UBA domain-containing protein (UBAP2L) in Cavia porcellus [A0A286XU76]

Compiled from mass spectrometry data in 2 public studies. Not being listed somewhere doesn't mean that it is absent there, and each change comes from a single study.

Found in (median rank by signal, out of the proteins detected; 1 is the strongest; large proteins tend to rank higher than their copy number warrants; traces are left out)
- retina — #1400 of 6600 (1 study)
- choroid — #1500 of 6700 (1 study)
- sclera — #1600 of 6100 (1 study)

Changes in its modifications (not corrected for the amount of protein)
- S496 phosphorylation (XP_023423188.1): aortic constriction plus isoproterenol heart failure vs sham control [left ventricle free wall of guinea pig hearts]: 1.3x lower (n=4)